== Os06g0602600 (Os06g0602600 protein) in Oryza sativa [Q69XJ9] ==

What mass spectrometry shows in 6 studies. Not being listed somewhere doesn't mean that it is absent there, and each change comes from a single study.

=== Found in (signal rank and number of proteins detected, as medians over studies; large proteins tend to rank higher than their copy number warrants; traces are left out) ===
• cultured cells	no. 500 of 1900 (1 study)
• shoot (Oryza sativa with Rhizoctonia solani)	no. 770 of 4300 (1 study)
• shoot	no. 880 of 4300 (1 study)
• seedling	no. 870 of 4200 (1 study)
• seed	no. 2500 of 6000 (1 study)
• leaf	no. 3300 of 7500 (3 studies, 1800 to 5400)

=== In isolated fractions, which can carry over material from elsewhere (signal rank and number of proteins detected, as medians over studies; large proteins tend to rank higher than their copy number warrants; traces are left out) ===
• shoot, extracellular vesicles	no. 820 of 3900 (1 study)
• shoot, extracellular vesicles (Oryza sativa with Rhizoctonia solani)	no. 910 of 3300 (1 study)

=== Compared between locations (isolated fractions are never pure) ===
• seed vs leaf — Oryza sativa — 3.1-fold higher (n=3)